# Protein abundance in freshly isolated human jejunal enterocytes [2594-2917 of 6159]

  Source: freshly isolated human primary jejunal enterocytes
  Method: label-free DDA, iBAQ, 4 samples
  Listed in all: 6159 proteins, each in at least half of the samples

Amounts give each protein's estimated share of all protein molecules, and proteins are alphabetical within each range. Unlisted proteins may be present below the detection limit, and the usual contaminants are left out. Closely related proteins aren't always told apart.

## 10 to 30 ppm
Abce1 (ATP-binding cassette sub-family E member 1) [P61222]; ABCG2 (Broad substrate specificity ATP-binding cassette transporter ABCG2) [Q9UNQ0]; ABLIM1 (Actin-binding LIM protein 1) [O14639]; ACIN1 (Apoptotic chromatin condensation inducer in the nucleus) [Q9UKV3]; ACOX3 (Peroxisomal acyl-coenzyme A oxidase 3) [O15254]; ADAR (Double-stranded RNA-specific adenosine deaminase) [P55265]; ADPGK (ADP-dependent glucokinase) [Q9BRR6]; AGK (Acylglycerol kinase, mitochondrial) [Q53H12]; AIG1 (Androgen-induced gene 1 protein) [Q9NVV5]; AIP (AH receptor-interacting protein) [O00170]; AKAP7 (A-kinase anchor protein 7 isoforms alpha and beta) [O43687]; ALDH3B1 (Aldehyde dehydrogenase family 3 member B1) [P43353]; ALG11 (GDP-Man:Man(3)GlcNAc(2)-PP-Dol alpha-1,2-mannosyltransferase) [Q2TAA5].
ALG12 (Dol-P-Man:Man(7)GlcNAc(2)-PP-Dol alpha-1,6-mannosyltransferase) [Q9BV10]; AMDHD2 (N-acetylglucosamine-6-phosphate deacetylase) [Q9Y303]; AP1M1 (AP-1 complex subunit mu-1) [Q9BXS5]; ARFGAP1 (ADP-ribosylation factor GTPase-activating protein 1) [Q8N6T3]; ARFGAP2 (ADP-ribosylation factor GTPase-activating protein 2) [Q8N6H7]; ARFGEF1 (Brefeldin A-inhibited guanine nucleotide-exchange protein 1) [Q9Y6D6]; ARHGEF1 (Rho guanine nucleotide exchange factor 1) [Q92888]; Arl5a (ADP-ribosylation factor-like protein 5A) [Q80ZU0]; ARRB1 (Beta-arrestin-1) [P49407]; ATG7 (Ubiquitin-like modifier-activating enzyme ATG7) [O95352]; Atp1a4 (Sodium/potassium-transporting ATPase subunit alpha-4) [Q9WV27]; ATP6V1D (V-type proton ATPase subunit D) [Q9Y5K8]; AVL9 (Late secretory pathway protein AVL9 homolog) [Q8NBF6].
B3GNT3 (N-acetyllactosaminide beta-1,3-N-acetylglucosaminyltransferase 3) [Q9Y2A9]; B4GALT1 (Beta-1,4-galactosyltransferase 1) [P15291]; BACC1 (BPTF-associated chromatin complex component 1) [Q8IXM2]; Bcas2 (Pre-mRNA-splicing factor SPF27) [Q9D287]; BCAT2 (Branched-chain-amino-acid aminotransferase, mitochondrial) [O15382]; BCL2L2 (Bcl-2-like protein 2) [Q92843]; BLOC1S4 (Biogenesis of lysosome-related organelles complex 1 subunit 4) [Q9NUP1]; BOLA3 (BolA-like protein 3) [Q53S33]; Btf3l4 (Transcription factor BTF3 homolog 4) [Q9CQH7]; Bud31 (Protein BUD31 homolog) [Q6PGH1]; CAD (Multifunctional protein CAD) [P27708]; CALU (Calumenin) [O43852]; CAPN5 (Calpain-5) [O15484].
CBX5 (Chromobox protein homolog 5) [P45973]; CCAR1 (Cell division cycle and apoptosis regulator protein 1) [Q8IX12]; CCDC25 (Coiled-coil domain-containing protein 25) [Q86WR0]; CCS (Copper chaperone for superoxide dismutase) [O14618]; CDC5L (Cell division cycle 5-like protein) [Q99459]; CDK1 (Cyclin-dependent kinase 1) [P06493]; CDX2 (Homeobox protein CDX-2) [Q99626]; CHCHD7 (Coiled-coil-helix-coiled-coil-helix domain-containing protein 7) [Q9BUK0]; CHKB (Choline/ethanolamine kinase) [Q9Y259]; CHMP1B (Charged multivesicular body protein 1b) [Q7LBR1]; CHPT1 (Cholinephosphotransferase 1) [Q8WUD6]; CIAPIN1 (Anamorsin) [Q6FI81]; CLNS1A (Methylosome subunit pICln) [P54105].
CLPX (ATP-dependent clpX-like chaperone, mitochondrial) [O76031]; CNP (2',3'-cyclic-nucleotide 3'-phosphodiesterase) [P09543]; COG1 (Conserved oligomeric Golgi complex subunit 1) [Q8WTW3]; COG4 (Conserved oligomeric Golgi complex subunit 4) [Q9H9E3]; COG6 (Conserved oligomeric Golgi complex subunit 6) [Q9Y2V7]; COMMD1 (COMM domain-containing protein 1) [Q8N668]; COMMD5 (COMM domain-containing protein 5) [Q9GZQ3]; Cops2 (COP9 signalosome complex subunit 2) [P61202]; COPS3 (COP9 signalosome complex subunit 3) [Q9UNS2]; COQ10B (Coenzyme Q-binding protein COQ10 homolog B, mitochondrial) [Q9H8M1]; COQ3 (Ubiquinone biosynthesis O-methyltransferase, mitochondrial) [Q9NZJ6]; COQ8A (Atypical kinase COQ8A, mitochondrial) [Q8NI60]; CRYBG2 (Beta/gamma crystallin domain-containing protein 2) [Q8N1P7].
CSNK1D (Casein kinase I isoform delta) [P48730]; CSNK2A2 (Casein kinase II subunit alpha') [P19784]; CSTF1 (Cleavage stimulation factor subunit 1) [Q05048]; CUL3 (Cullin-3) [Q13618]; CYP2J2 (Cytochrome P450 2J2) [P51589]; DAP3 (Small ribosomal subunit protein mS29) [P51398]; DAPK3 (Death-associated protein kinase 3) [O43293]; DCAF11 (DDB1- and CUL4-associated factor 11) [Q8TEB1]; DCK (Deoxycytidine kinase) [P27707]; Dctn5 (Dynactin subunit 5) [Q9QZB9]; DDX23 (Probable ATP-dependent RNA helicase DDX23) [Q9BUQ8]; DDX42 (ATP-dependent RNA helicase DDX42) [Q86XP3]; DDX46 (Probable ATP-dependent RNA helicase DDX46) [Q7L014].
DEGS1 (Sphingolipid delta(4)-desaturase DES1) [O15121]; DFFA (DNA fragmentation factor subunit alpha) [O00273]; DLG1 (Disks large homolog 1) [Q12959]; DNAJC19 (Mitochondrial import inner membrane translocase subunit TIM14) [Q96DA6]; DNAJC9 (DnaJ homolog subfamily C member 9) [Q8WXX5]; DPYD (Dihydropyrimidine dehydrogenase [NADP(+)]) [Q12882]; DPYSL2 (Dihydropyrimidinase-related protein 2) [Q16555]; EDC4 (Enhancer of mRNA-decapping protein 4) [Q6P2E9]; EFL1 (Elongation factor-like GTPase 1) [Q7Z2Z2]; EIF2A (Eukaryotic translation initiation factor 2A) [Q9BY44]; ELMO3 (Engulfment and cell motility protein 3) [Q96BJ8]; ELOVL7 (Very long chain fatty acid elongase 7) [A1L3X0]; ENDOG (Endonuclease G, mitochondrial) [Q14249].
ENTPD7 (Ectonucleoside triphosphate diphosphohydrolase 7) [Q9NQZ7]; ENY2 (Transcription and mRNA export factor ENY2) [Q9NPA8]; EPB41L2 (Band 4.1-like protein 2) [O43491]; ERGIC2 (Endoplasmic reticulum-Golgi intermediate compartment protein 2) [Q96RQ1]; FAM91A1 (Protein FAM91A1) [Q658Y4]; FDX2 (Ferredoxin-2, mitochondrial) [Q6P4F2]; FECH (Ferrochelatase, mitochondrial) [P22830]; FHIP1B (FHF complex subunit HOOK-interacting protein 1B) [Q8N612]; FITM2 (Acyl-coenzyme A diphosphatase FITM2) [Q8N6M3]; FOXRED1 (FAD-dependent oxidoreductase domain-containing protein 1) [Q96CU9]; FUNDC1 (FUN14 domain-containing protein 1) [Q8IVP5]; FXN (Frataxin, mitochondrial) [Q16595]; FXR1 (RNA-binding protein FXR1) [P51114].
GALC (Galactocerebrosidase) [P54803]; GALNT4 (Polypeptide N-acetylgalactosaminyltransferase 4) [Q8N4A0]; GDPGP1 (GDP-D-glucose phosphorylase 1) [Q6ZNW5]; GFER (FAD-linked sulfhydryl oxidase ALR) [P55789]; GGT1 (Glutathione hydrolase 1 proenzyme) [P19440]; GIMAP1 (GTPase IMAP family member 1) [Q8WWP7]; GIMD1 (GTPase IMAP family member GIMD1) [P0DJR0]; GLTP (Glycolipid transfer protein) [Q9NZD2]; GLYR1 (Cytokine-like nuclear factor N-PAC) [Q49A26]; GNAI3 (Guanine nucleotide-binding protein G(i) subunit alpha-3) [P08754]; GNPAT (Dihydroxyacetone phosphate acyltransferase) [O15228]; GNS (N-acetylglucosamine-6-sulfatase) [P15586]; GOLM2 (Protein GOLM2) [Q6P4E1].
GOLPH3L (Golgi phosphoprotein 3-like) [Q9H4A5]; GORASP1 (Golgi reassembly-stacking protein 1) [Q9BQQ3]; Gphn (Gephyrin) [Q8BUV3]; GPR89A/GPR89B (Golgi pH regulator A) [B7ZAQ6]; GPS1 (COP9 signalosome complex subunit 1) [Q13098]; GSPT1 (Eukaryotic peptide chain release factor GTP-binding subunit ERF3A) [P15170]; H2bu2/H2bc26 (H2B.U histone 2) [Q9D2U9]; HCFC1 (Host cell factor 1) [P51610]; HCLS1 (Hematopoietic lineage cell-specific protein) [P14317]; HDHD2 (Haloacid dehalogenase-like hydrolase domain-containing protein 2) [Q9H0R4]; HGH1 (Protein HGH1 homolog) [Q9BTY7]; HGS (Hepatocyte growth factor-regulated tyrosine kinase substrate) [O14964]; HHLA2 (HERV-H LTR-associating protein 2) [Q9UM44].
HNF4A (Hepatocyte nuclear factor 4-alpha) [P41235]; HSP90AB4P (Putative heat shock protein HSP 90-beta 4) [Q58FF6]; HSPBP1 (Hsp70-binding protein 1) [Q9NZL4]; HUWE1 (E3 ubiquitin-protein ligase HUWE1) [Q7Z6Z7]; HYPK (Huntingtin-interacting protein K) [Q9NX55]; IAH1 (Isoamyl acetate-hydrolyzing esterase 1 homolog) [Q2TAA2]; IDI1 (Isopentenyl-diphosphate Delta-isomerase 1) [Q13907]; IGF2BP2 (Insulin-like growth factor 2 mRNA-binding protein 2) [Q9Y6M1]; IGKV2D-28/IGKV2-28/IGKV2D-40/… (Immunoglobulin kappa variable 2D-28) [P01615]; IL1RN (Interleukin-1 receptor antagonist protein) [P18510]; IMP3 (U3 small nucleolar ribonucleoprotein protein IMP3) [Q9NV31]; IPO7 (Importin-7) [O95373]; ITGA2 (Integrin alpha-2) [P17301].
KDELR3 (ER lumen protein-retaining receptor 3) [O43731]; KDSR (3-ketodihydrosphingosine reductase) [Q06136]; KIAA0319L (Dyslexia-associated protein KIAA0319-like protein) [Q8IZA0]; KLK10 (Kallikrein-10) [O43240]; KPNA6 (Importin subunit alpha-7) [O60684]; LAMTOR5 (Ragulator complex protein LAMTOR5) [O43504]; LANCL2 (LanC-like protein 2) [Q9NS86]; LARS1 (Leucine--tRNA ligase, cytoplasmic) [Q9P2J5]; LPIN2 (Phosphatidate phosphatase LPIN2) [Q92539]; LSM1 (U6 snRNA-associated Sm-like protein LSm1) [O15116]; LSM14A (Protein LSM14 homolog A) [Q8ND56]; LUC7L2 (Putative RNA-binding protein Luc7-like 2) [Q9Y383]; Luc7l3 (Luc7-like protein 3) [Q5SUF2].
LY75 (Lymphocyte antigen 75) [O60449]; MAB21L4 (Protein mab-21-like 4) [Q08AI8]; MACROH2A2 (Core histone macro-H2A.2) [Q9P0M6]; MARK2 (Serine/threonine-protein kinase MARK2) [Q7KZI7]; MCAT (Malonyl-CoA-acyl carrier protein transacylase, mitochondrial) [Q8IVS2]; MECP2 (Methyl-CpG-binding protein 2) [P51608]; MECR (Enoyl-[acyl-carrier-protein] reductase, mitochondrial) [Q9BV79]; MGAT2 (Alpha-1,6-mannosyl-glycoprotein 2-beta-N-acetylglucosaminyltransferase) [Q10469]; MICU1 (Calcium uptake protein 1, mitochondrial) [Q9BPX6]; MIEF1 (Mitochondrial ribosome and complex I assembly factor AltMIEF1) [L0R8F8]; MOCS1 (Molybdenum cofactor biosynthesis protein 1) [Q9NZB8]; MOGAT3 (2-acylglycerol O-acyltransferase 3) [Q86VF5]; MRPL21 (Large ribosomal subunit protein bL21m) [Q7Z2W9].
MRPL3 (Large ribosomal subunit protein uL3m) [P09001]; MRPL46 (Large ribosomal subunit protein mL46) [Q9H2W6]; MRPS12 (Small ribosomal subunit protein uS12m) [O15235]; MRPS31 (Small ribosomal subunit protein mS31) [Q92665]; MRPS35 (Small ribosomal subunit protein mS35) [P82673]; MRPS5 (Small ribosomal subunit protein uS5m) [P82675]; MT-ND4 (NADH-ubiquinone oxidoreductase chain 4) [P03905]; MTHFS (5-formyltetrahydrofolate cyclo-ligase) [P49914]; MX1 (Interferon-induced GTP-binding protein Mx1) [P20591]; Naca (Nascent polypeptide-associated complex subunit alpha, muscle-specific form) [P70670]; NARS2 (Asparaginyl-tRNA synthetase) [Q96I59]; NCOA6 (Nuclear receptor coactivator 6) [Q14686]; NCSTN (Nicastrin) [Q92542].
NECTIN2 (Nectin-2) [Q92692]; NGEF (Ephexin-1) [Q8N5V2]; NHLRC2 (NHL repeat-containing protein 2) [Q8NBF2]; NHSL3 (NHS-like protein 3) [Q9P206]; NLRX1 (NLR family member X1) [Q86UT6]; NMNAT1 (Nicotinamide/nicotinic acid mononucleotide adenylyltransferase 1) [Q9HAN9]; NOSIP (Nitric oxide synthase-interacting protein) [Q9Y314]; Nras (GTPase NRas) [P08556]; NUBPL (Iron-sulfur cluster transfer protein NUBPL) [Q8TB37]; NUDCD2 (NudC domain-containing protein 2) [Q8WVJ2]; NUDT18 (8-oxo-dGDP phosphatase NUDT18) [Q6ZVK8]; NUP133 (Nuclear pore complex protein Nup133) [Q8WUM0]; NUP155 (Nuclear pore complex protein Nup155) [O75694].
NUP35 (Nucleoporin NUP35) [Q8NFH5]; NUP98 (Nuclear pore complex protein Nup98-Nup96) [P52948]; OXSM (3-oxoacyl-[acyl-carrier-protein] synthase, mitochondrial) [Q9NWU1]; PAPSS2 (Bifunctional 3'-phosphoadenosine 5'-phosphosulfate synthase 2) [O95340]; PARP1 (Poly [ADP-ribose] polymerase 1) [P09874]; PCNP (PEST proteolytic signal-containing nuclear protein) [Q8WW12]; PDPR (Pyruvate dehydrogenase phosphatase regulatory subunit, mitochondrial) [Q8NCN5]; PFAS (Phosphoribosylformylglycinamidine synthase) [O15067]; PFN2 (Profilin-2) [P35080]; PIGK (GPI-anchor transamidase) [Q92643]; Pigu (GPI-anchor transamidase component PIGU) [Q8K358]; PITRM1 (Presequence protease, mitochondrial) [Q5JRX3]; PKN2 (Serine/threonine-protein kinase N2) [Q16513].
PLLP (Plasmolipin) [Q9Y342]; PLOD3 (Multifunctional procollagen lysine hydroxylase and glycosyltransferase LH3) [O60568]; PLPP1 (Phospholipid phosphatase 1) [O14494]; POLDIP3 (Polymerase delta-interacting protein 3) [Q9BY77]; POLR1C (DNA-directed RNA polymerases I and III subunit RPAC1) [O15160]; PPM1B (Protein phosphatase 1B) [O75688]; PPM1F (Protein phosphatase 1F) [P49593]; PPM1G (Protein phosphatase 1G) [O15355]; PPME1 (Protein phosphatase methylesterase 1) [Q9Y570]; PPP2R5A (Serine/threonine-protein phosphatase 2A 56 kDa regulatory subunit alpha isoform) [Q15172]; PPP6R1 (Serine/threonine-protein phosphatase 6 regulatory subunit 1) [Q9UPN7]; PPT1 (Palmitoyl-protein thioesterase 1) [P50897]; PPTC7 (Protein phosphatase PTC7 homolog) [Q8NI37].
PRPF6 (Pre-mRNA-processing factor 6) [O94906]; PRPS2 (Ribose-phosphate pyrophosphokinase 2) [P11908]; PRPSAP2 (Phosphoribosyl pyrophosphate synthase-associated protein 2) [O60256]; PRR15 (Proline-rich protein 15) [Q8IV56]; PSMG4 (Proteasome assembly chaperone 4) [Q5JS54]; PTPN6 (Tyrosine-protein phosphatase non-receptor type 6) [P29350]; PTPRC (Receptor-type tyrosine-protein phosphatase C) [P08575]; PTTG1IP (Pituitary tumor-transforming gene 1 protein-interacting protein) [P53801]; PXMP4 (Peroxisomal membrane protein 4) [Q9Y6I8]; RAB3D (Ras-related protein Rab-3D) [O95716]; RAB43 (Ras-related protein Rab-43) [Q86YS6]; RAB4A (Ras-related protein Rab-4A) [P20338]; RAB9A (Ras-related protein Rab-9A) [P51151].
RAE1 (mRNA export factor RAE1) [P78406]; Rap2b (Ras-related protein Rap-2b) [P61226]; RBM17 (Splicing factor 45) [Q96I25]; RBM42 (RNA-binding protein 42) [Q9BTD8]; RDH10 (Retinol dehydrogenase 10) [Q8IZV5]; RECQL (ATP-dependent DNA helicase Q1) [P46063]; RETREG2 (Reticulophagy regulator 2) [Q8NC44]; RFK (Riboflavin kinase) [Q969G6]; RHOT1 (Mitochondrial Rho GTPase 1) [Q8IXI2]; RHOT2 (Mitochondrial Rho GTPase 2) [Q8IXI1]; RMDN2 (Regulator of microtubule dynamics protein 2) [Q96LZ7]; RP2 (Protein XRP2) [O75695]; RPA2 (Replication protein A 32 kDa subunit) [P15927].
RPIA (Ribose-5-phosphate isomerase) [P49247]; RPL36AL (Ribosomal protein eL42-like) [Q969Q0]; Rps29 (Small ribosomal subunit protein uS14) [P62274]; Rras2 (Ras-related protein R-Ras2) [P62071]; SCLY (Selenocysteine lyase) [Q96I15]; SCO2 (Protein SCO2 homolog, mitochondrial) [O43819]; SCYL1 (N-terminal kinase-like protein) [Q96KG9]; SDHAF4 (Succinate dehydrogenase assembly factor 4, mitochondrial) [Q5VUM1]; SEC16A (Protein transport protein Sec16A) [O15027]; SEC23IP (SEC23-interacting protein) [Q9Y6Y8]; SERPINH1 (Serpin H1) [P50454]; SFXN2 (Sideroflexin-2) [Q96NB2]; SLC25A42 (Mitochondrial coenzyme A transporter SLC25A42) [Q86VD7].
SLC28A2 (Sodium/nucleoside cotransporter 2) [O43868]; SLC35B2 (Adenosine 3'-phospho 5'-phosphosulfate transporter 1) [Q8TB61]; SLC35E1 (Solute carrier family 35 member E1) [Q96K37]; SLC39A7 (Zinc transporter SLC39A7) [Q92504]; SLC7A7 (Y+L amino acid transporter 1) [Q9UM01]; SMAP (Small acidic protein) [O00193]; SMARCE1 (SWI/SNF-related matrix-associated actin-dependent regulator of chromatin subfamily E member 1) [Q969G3]; SMC1A (Structural maintenance of chromosomes protein 1A) [Q14683]; SON (Protein SON) [P18583]; SOWAHA (Ankyrin repeat domain-containing protein SOWAHA) [Q2M3V2]; SPAG9 (C-Jun-amino-terminal kinase-interacting protein 4) [O60271]; SPATS2L (SPATS2-like protein) [Q9NUQ6]; SRPRA (Signal recognition particle receptor subunit alpha) [P08240].
SRRM2 (Serine/arginine repetitive matrix protein 2) [Q9UQ35]; SRSF4 (Serine/arginine-rich splicing factor 4) [Q08170]; SSRP1 (FACT complex subunit SSRP1) [Q08945]; STAM2 (Signal transducing adapter molecule 2) [O75886]; STAP2 (Signal-transducing adaptor protein 2) [Q9UGK3]; STARD5 (StAR-related lipid transfer protein 5) [Q9NSY2]; STAT6 (Signal transducer and activator of transcription 6) [P42226]; STK17B (Serine/threonine-protein kinase 17B) [O94768]; STRN (Striatin) [O43815]; SULT1E1 (Sulfotransferase 1E1) [P49888]; SUPT5H (Transcription elongation factor SPT5) [O00267]; SYK (Tyrosine-protein kinase SYK) [P43405]; TBC1D13 (TBC1 domain family member 13) [Q9NVG8].
TBC1D15 (TBC1 domain family member 15) [Q8TC07]; TBC1D22A (TBC1 domain family member 22A) [Q8WUA7]; TBRG4 (FAST kinase domain-containing protein 4) [Q969Z0]; TGOLN2 (Trans-Golgi network integral membrane protein 2) [O43493]; THOC6 (THO complex subunit 6) [Q86W42]; THRAP3 (Thyroid hormone receptor-associated protein 3) [Q9Y2W1]; THYN1 (Thymocyte nuclear protein 1) [Q9P016]; TIMM29 (Mitochondrial import inner membrane translocase subunit Tim29) [Q9BSF4]; TIMMDC1 (Complex I assembly factor TIMMDC1, mitochondrial) [Q9NPL8]; TJP1 (Tight junction protein 1) [Q07157]; TMC4 (Voltage-gated chloride channel TMC4) [Q7Z404]; TMCC3 (Transmembrane and coiled-coil domain protein 3) [Q9ULS5]; TMEM14C (Transmembrane protein 14C) [Q9P0S9].
TMEM259 (Membralin) [Q4ZIN3]; TMEM45B (Transmembrane protein 45B) [Q96B21]; TPP2 (Tripeptidyl-peptidase 2) [P29144]; TPPP (Tubulin polymerization-promoting protein) [O94811]; Tra2a (Transformer-2 protein homolog alpha) [Q6PFR5]; TRAPPC1 (Trafficking protein particle complex subunit 1) [Q9Y5R8]; TSC22D1 (TSC22 domain family protein 1) [Q15714]; TTC19 (Tetratricopeptide repeat protein 19, mitochondrial) [Q6DKK2]; TXNRD2 (Thioredoxin reductase 2, mitochondrial) [Q9NNW7]; UAP1 (UDP-N-acetylhexosamine pyrophosphorylase) [Q16222]; Ube2g2 (Ubiquitin-conjugating enzyme E2 G2) [P60605]; Ubl5 (Ubiquitin-like protein 5) [Q9EPV8]; UBQLN2 (Ubiquilin-2) [Q9UHD9].
UBXN1 (UBX domain-containing protein 1) [Q04323]; UPF1 (Regulator of nonsense transcripts 1) [Q92900]; UQCC1 (Ubiquinol-cytochrome c reductase complex assembly factor 1) [Q9NVA1]; VAMP2 (Vesicle-associated membrane protein 2) [P63027]; VPS37A (Vacuolar protein sorting-associated protein 37A) [Q8NEZ2]; VPS45 (Vacuolar protein sorting-associated protein 45) [Q9NRW7]; VPS51 (Vacuolar protein sorting-associated protein 51 homolog) [Q9UID3]; VTI1B (Vesicle transport through interaction with t-SNAREs homolog 1B) [Q9UEU0]; VWA8 (von Willebrand factor A domain-containing protein 8) [A3KMH1]; XPO7 (Exportin-7) [Q9UIA9]; ZC3H15 (Zinc finger CCCH domain-containing protein 15) [Q8WU90]; ZNF706 (Zinc finger protein 706) [Q9Y5V0].